## IGF1 versus no IGF1 in primary human myotubes on day 9 of serum-free differentiation (1 to 201 of 604)

Myoblasts from human thigh muscle biopsies were differentiated for nine days in serum-free, fatty acid–containing medium with or without 100 ng/ml IGF1. IGF1 is a growth factor made by muscle fibres in the body, and it promotes myotube hypertrophy and maturation through AKT signalling.

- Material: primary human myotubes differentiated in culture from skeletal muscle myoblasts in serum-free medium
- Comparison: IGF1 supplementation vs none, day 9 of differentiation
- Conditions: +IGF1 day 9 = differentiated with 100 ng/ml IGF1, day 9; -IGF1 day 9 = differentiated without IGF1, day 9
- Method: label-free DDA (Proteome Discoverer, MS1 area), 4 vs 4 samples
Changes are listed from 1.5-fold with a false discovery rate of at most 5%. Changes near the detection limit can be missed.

Of 4773 proteins compared, 311 were higher and 293 lower in “+IGF1 day 9” than in “-IGF1 day 9”.

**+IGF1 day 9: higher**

| Gene name | Protein | Factor |
| --- | --- | --- |
| MYOZ1 | Myozenin-1 | 11x |
| MYOM2 | Myomesin-2 | 8.9x |
| MYOM1 | Myomesin-1 | 7.9x |
| MYL2 | Myosin regulatory light chain 2, ventricular/cardiac muscle isoform | 7.2x |
| MYL1 | Myosin light chain 1/3, skeletal muscle isoform | 7.1x |
| SERPINF1 | Pigment epithelium-derived factor | 6.8x |
| SFT2D2 | Vesicle transport protein SFT2B | 6.8x |
| FHL3 | Four and a half LIM domains protein 3 | 6.8x |
| QPRT | Nicotinate-nucleotide pyrophosphorylase [carboxylating] | 6.7x |
| CA3 | Carbonic anhydrase 3 | 6.7x |
| MYL3 | Myosin light chain 3 | 6.6x |
| CSRP3 | Cysteine and glycine-rich protein 3 | 6.5x |
| HSPB7 | Heat shock protein beta-7 | 6.4x |
| PYGM | Glycogen phosphorylase, muscle form | 6.2x |
| TNNI2 | Troponin I, fast skeletal muscle | 5.7x |
| NT5DC2 | 5'-nucleotidase domain-containing protein 2 | 5.6x |
| PNMA1 | Paraneoplastic antigen Ma1 | 5.4x |
| CRYZL1 | Quinone oxidoreductase-like protein 1 | 5.4x |
| PGAM2 | Phosphoglycerate mutase 2 | 5.1x |
| ARHGAP12 | Rho GTPase-activating protein 12 | 4.9x |
| CAMK2B | Calcium/calmodulin-dependent protein kinase type II subunit beta | 4.9x |
| PACSIN1 | Protein kinase C and casein kinase substrate in neurons protein 1 | 4.9x |
| PJA2 | E3 ubiquitin-protein ligase Praja-2 | 4.8x |
| FITM1 | Fat storage-inducing transmembrane protein 1 | 4.7x |
| MYBPC2 | Myosin-binding protein C, fast-type | 4.6x |
| TNNT3 | Troponin T, fast skeletal muscle | 4.5x |
| AGRN | Agrin | 4.2x |
| ATP1B4 | Protein ATP1B4 | 3.9x |
| SMTN | Smoothelin | 3.9x |
| HSPB6 | Heat shock protein beta-6 | 3.8x |
| MYL11 | Myosin regulatory light chain 11 | 3.6x |
| ALPK3 | Alpha-protein kinase 3 | 3.6x |
| TMEM263 | Transmembrane protein 263 | 3.5x |
| TPCN1 | Two pore channel protein 1 | 3.5x |
| PLXDC2 | Plexin domain-containing protein 2 | 3.5x |
| GM2A | Ganglioside GM2 activator | 3.4x |
| VWA5A | von Willebrand factor A domain-containing protein 5A | 3.4x |
| CKMT2 | Creatine kinase S-type, mitochondrial | 3.4x |
| GOLM2 | Protein GOLM2 | 3.3x |
| NDRG2 | Protein NDRG2 | 3.3x |
| EPHB1 | Ephrin type-B receptor 1 | 3.3x |
| MYL6 | Myosin light polypeptide 6 | 3.2x |
| DPP4 | Dipeptidyl peptidase 4 | 3.2x |
| STAC3 | SH3 and cysteine-rich domain-containing protein 3 | 3.2x |
| OTUD6B | Deubiquitinase OTUD6B | 3.2x |
| AFAP1L1 | Actin filament-associated protein 1-like 1 | 3.2x |
| MYBPH | Myosin-binding protein H | 3.2x |
| COQ6 | Ubiquinone biosynthesis monooxygenase COQ6, mitochondrial | 3.2x |
| TNNC2 | Troponin C, skeletal muscle | 3.2x |
| MYOT | Myotilin | 3.1x |
| MYH3 | Myosin-3 | 3.1x |
| LMOD3 | Leiomodin-3 | 3.1x |
| TXLNB | Beta-taxilin | 3.1x |
| GPD1 | Glycerol-3-phosphate dehydrogenase [NAD(+)], cytoplasmic | 3.1x |
| GLT8D1 | Glycosyltransferase 8 domain-containing protein 1 | 3.1x |
| MYL6B | Myosin light chain 6B | 3x |
| IFT27 | Intraflagellar transport protein 27 homolog | 2.9x |
| SMYD1 | Histone-lysine N-methyltransferase SMYD1 | 2.9x |
| MTIF2 | Translation initiation factor IF-2, mitochondrial | 2.9x |
| PFDN1 | Prefoldin subunit 1 | 2.9x |
| STBD1 | Starch-binding domain-containing protein 1 | 2.8x |
| PSMA2 | Proteasome subunit alpha type-2 | 2.8x |
| TMEM70 | Transmembrane protein 70, mitochondrial | 2.8x |
| MYOM3 | Myomesin-3 | 2.8x |
| DEPTOR | DEP domain-containing mTOR-interacting protein | 2.8x |
| MYL4 | Myosin light chain 4 | 2.8x |
| ANK1 | Ankyrin-1 | 2.7x |
| TRIM54 | Tripartite motif-containing protein 54 | 2.7x |
| KLHL40 | Kelch-like protein 40 | 2.7x |
| NUCB1 | Nucleobindin-1 | 2.7x |
| DNAJB5 | DnaJ homolog subfamily B member 5 | 2.7x |
| EEF1A2 | Elongation factor 1-alpha 2 | 2.7x |
| MUSTN1 | Musculoskeletal embryonic nuclear protein 1 | 2.7x |
| RAB9B | Ras-related protein Rab-9B | 2.7x |
| MYH1 | Myosin-1 | 2.6x |
| SRL | Sarcalumenin | 2.6x |
| LDB3 | LIM domain-binding protein 3 | 2.6x |
| CASQ2 | Calsequestrin-2 | 2.6x |
| NRAP | Nebulin-related-anchoring protein | 2.6x |
| FAM50A | Protein FAM50A | 2.6x |
| ARPP19 | cAMP-regulated phosphoprotein 19 | 2.6x |
| SNAPIN | SNARE-associated protein Snapin | 2.5x |
| SUCLG1 | Succinate--CoA ligase [ADP/GDP-forming] subunit alpha, mitochondrial | 2.5x |
| COQ9 | Ubiquinone biosynthesis protein COQ9, mitochondrial | 2.5x |
| GAK | Cyclin-G-associated kinase | 2.5x |
| PPP1R12B | Protein phosphatase 1 regulatory subunit 12B | 2.5x |
| MRPL28 | Large ribosomal subunit protein bL28m | 2.5x |
| LAMA5 | Laminin subunit alpha-5 | 2.5x |
| GOLT1B | Vesicle transport protein GOT1B | 2.5x |
| TBC1D9B | TBC1 domain family member 9B | 2.4x |
| TGFBI | Transforming growth factor-beta-induced protein ig-h3 | 2.4x |
| CLMP | CXADR-like membrane protein | 2.4x |
| STXBP5 | Syntaxin-binding protein 5 | 2.4x |
| COQ8A | Atypical kinase COQ8A, mitochondrial | 2.4x |
| CACNA1S | Voltage-dependent L-type calcium channel subunit alpha-1S | 2.4x |
| SHISA4 | Protein shisa-4 | 2.4x |
| RSC1A1 | Regulatory solute carrier protein family 1 member 1 | 2.4x |
| SMC4 | Structural maintenance of chromosomes protein 4 | 2.3x |
| BCAN | Brevican core protein | 2.3x |
| FAM3C | Protein FAM3C | 2.3x |
| EXOC1 | Exocyst complex component 1 | 2.3x |

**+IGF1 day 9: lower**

| Gene name | Protein name | Factor |
| --- | --- | --- |
| TFPI2 | Tissue factor pathway inhibitor 2 | 9.6x |
| PPL | Periplakin | 6.1x |
| SERPINE1 | Plasminogen activator inhibitor 1 | 5.9x |
| RAPGEF6 | Rap guanine nucleotide exchange factor 6 | 5x |
| DDR2 | Discoidin domain-containing receptor 2 | 4.7x |
| MELTF | Melanotransferrin | 4.6x |
| AVL9 | Late secretory pathway protein AVL9 homolog | 4.4x |
| ZNF787 | Zinc finger protein 787 | 4.4x |
| ABCC4 | ATP-binding cassette sub-family C member 4 | 4.3x |
| MXRA8 | Matrix remodeling-associated protein 8 | 4.1x |
| ALDH3B1 | Aldehyde dehydrogenase family 3 member B1 | 4.1x |
| POGZ | Pogo transposable element with ZNF domain | 4x |
| CCN1 | CCN family member 1 | 4x |
| ANKRD2 | Ankyrin repeat domain-containing protein 2 | 3.7x |
| PBRM1 | Protein polybromo-1 | 3.7x |
| THOC5 | THO complex subunit 5 | 3.6x |
| RECK | Reversion-inducing cysteine-rich protein with Kazal motifs | 3.6x |
| FGF2 | Fibroblast growth factor 2 | 3.6x |
| DCAF13 | DDB1- and CUL4-associated factor 13 | 3.5x |
| FKBP5 | Peptidyl-prolyl cis-trans isomerase FKBP5 | 3.5x |
| THOC1 | THO complex subunit 1 | 3.4x |
| GPC2 | Glypican-2 | 3.4x |
| TNXB | Tenascin-X | 3.3x |
| EFEMP2 | EGF-containing fibulin-like extracellular matrix protein 2 | 3.3x |
| KRT7 | Keratin, type II cytoskeletal 7 | 3.3x |
| GREM1 | Gremlin-1 | 3.2x |
| CMSS1 | Protein CMSS1 | 3.2x |
| SEMA7A | Semaphorin-7A | 3.2x |
| CAMK2A | Calcium/calmodulin-dependent protein kinase type II subunit alpha | 3.1x |
| PLPP3 | Phospholipid phosphatase 3 | 3.1x |
| BLOC1S4 | Biogenesis of lysosome-related organelles complex 1 subunit 4 | 3.1x |
| L1CAM | Neural cell adhesion molecule L1 | 3x |
| CYGB | Cytoglobin | 3x |
| HEATR1 | HEAT repeat-containing protein 1 | 3x |
| CD99L2 | CD99 antigen-like protein 2 | 3x |
| DHRS1 | Dehydrogenase/reductase SDR family member 1 | 2.9x |
| SUPT6H | Transcription elongation factor SPT6 | 2.9x |
| FRMD8 | FERM domain-containing protein 8 | 2.9x |
| HCCS | Holocytochrome c-type synthase | 2.9x |
| RRP1 | Ribosomal RNA processing protein 1 homolog A | 2.9x |
| ANPEP | Aminopeptidase N | 2.9x |
| RAB11A | Ras-related protein Rab-11A | 2.8x |
| RANBP10 | Ran-binding protein 10 | 2.8x |
| MGST1 | Microsomal glutathione S-transferase 1 | 2.8x |
| TBCK | TBC domain-containing protein kinase-like protein | 2.8x |
| GGT5 | Glutathione hydrolase 5 proenzyme | 2.8x |
| CDK5 | Cyclin-dependent kinase 5 | 2.7x |
| RND3 | Rho-related GTP-binding protein RhoE | 2.7x |
| H1-5 | Histone H1.5 | 2.6x |
| SLC4A7 | Sodium bicarbonate cotransporter 3 | 2.6x |
| PTX3 | Pentraxin-related protein PTX3 | 2.6x |
| SNX9 | Sorting nexin-9 | 2.6x |
| AK5 | Adenylate kinase isoenzyme 5 | 2.6x |
| NDRG1 | Protein NDRG1 | 2.6x |
| CTNNAL1 | Alpha-catulin | 2.6x |
| KRT18 | Keratin, type I cytoskeletal 18 | 2.6x |
| PTTG1IP | Pituitary tumor-transforming gene 1 protein-interacting protein | 2.6x |
| SLC16A2 | Monocarboxylate transporter 8 | 2.6x |
| WNT5A | Protein Wnt-5a | 2.6x |
| RRP7A | Ribosomal RNA-processing protein 7 homolog A | 2.6x |
| CD9 | CD9 antigen | 2.5x |
| PRXL2B | Prostamide/prostaglandin F synthase | 2.5x |
| LPCAT4 | Lysophospholipid acyltransferase LPCAT4 | 2.4x |
| EXOSC8 | Exosome complex component RRP43 | 2.4x |
| CYRIA | CYFIP-related Rac1 interactor A | 2.4x |
| NT5E | 5'-nucleotidase | 2.4x |
| H1-3 | Histone H1.3 | 2.4x |
| RAB3B | Ras-related protein Rab-3B | 2.4x |
| DHPS | Deoxyhypusine synthase | 2.4x |
| UBE2F | NEDD8-conjugating enzyme UBE2F | 2.4x |
| HNMT | Histamine N-methyltransferase | 2.4x |
| PIP5K1A | Phosphatidylinositol 4-phosphate 5-kinase type-1 alpha | 2.4x |
| LPCAT2 | Lysophosphatidylcholine acyltransferase 2 | 2.4x |
| CAV1 | Caveolin-1 | 2.3x |
| SLC7A4 | Cationic amino acid transporter 4 | 2.3x |
| SRSF11 | Serine/arginine-rich splicing factor 11 | 2.3x |
| PSD3 | PH and SEC7 domain-containing protein 3 | 2.3x |
| MOXD1 | DBH-like monooxygenase protein 1 | 2.3x |
| SOD3 | Extracellular superoxide dismutase [Cu-Zn] | 2.3x |
| GLUL | Glutamine synthetase | 2.3x |
| ENG | Endoglin | 2.3x |
| RAD21 | Double-strand-break repair protein rad21 homolog | 2.3x |
| PCYOX1L | Prenylcysteine oxidase 1-like | 2.3x |
| BST1 | ADP-ribosyl cyclase/cyclic ADP-ribose hydrolase 2 | 2.3x |
| TRMT5 | tRNA (guanine(37)-N(1))-methyltransferase | 2.2x |
| PTGFRN | Prostaglandin F2 receptor negative regulator | 2.2x |
| ADAM9 | Disintegrin and metalloproteinase domain-containing protein 9 | 2.2x |
| NAV2 | Neuron navigator 2 | 2.2x |
| CCDC80 | Coiled-coil domain-containing protein 80 | 2.2x |
| FAM171A2 | Protein FAM171A2 | 2.2x |
| NUP85 | Nuclear pore complex protein Nup85 | 2.2x |
| ZNF512 | Zinc finger protein 512 | 2.2x |
| ALPL | Alkaline phosphatase, tissue-nonspecific isozyme | 2.2x |
| NOTCH2 | Neurogenic locus notch homolog protein 2 | 2.2x |
| EFR3A | Protein EFR3 homolog A | 2.2x |
| P3H2 | Prolyl 3-hydroxylase 2 | 2.2x |
| H2AC20 | Histone H2A type 2-C | 2.1x |
| GNAI1 | Guanine nucleotide-binding protein G(i) subunit alpha-1 | 2.1x |
| CRNKL1 | Crooked neck-like protein 1 | 2.1x |
| WIPF1 | WAS/WASL-interacting protein family member 1 | 2.1x |

The IGF1 cultures have more myozenin-1, myomesins, myosin light chains, CSRP3, HSPB7 and fast troponins, along with higher PYGM, PGAM2, carbonic anhydrase 3 and the creatine-synthesis enzyme GAMT. Lower proteins include PAI-1, TFPI2, DDR2, FGF2 and gremlin-1. The stress-responsive muscle protein ANKRD2 is also lower, by about 3.7-fold.